# Zea mays LOC100304315 Aconitate hydratase

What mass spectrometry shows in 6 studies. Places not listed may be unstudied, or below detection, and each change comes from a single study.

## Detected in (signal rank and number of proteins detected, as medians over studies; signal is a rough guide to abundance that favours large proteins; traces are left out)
root (Zea mays with Herbaspirillum seropedicae); #220 of 1000 (1 study)
root; #340 of 1000 (3 studies, 110 to 620)
leaf; #530 of 1500 (3 studies, 480 to 1000)
callus; #710 of 1400 (1 study)
embryo; #1200 of 1700 (1 study)

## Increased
callus induced from immature embryo (one month) vs immature embryo, in callus induced in culture from immature zygotic embryos of maize Tuxpeño VS-535 vs immature zygotic embryos of maize Tuxpeño VS-535: 2.2-fold (n=3)
mature embryo vs immature embryo, in mature zygotic embryos of maize Tuxpeño VS-535 vs immature zygotic embryos of maize Tuxpeño VS-535: 1.8-fold (n=3)
water stress vs well-watered, in leaves of drought-sensitive popcorn inbred line L61 (Zea mays var. everta): 1.8-fold (n=3)
low nitrogen (10% N) vs high nitrogen (100% N), in leaves of popcorn inbred line P2 (high nitrogen use efficiency) at V6 stage: 1.7-fold (n=3)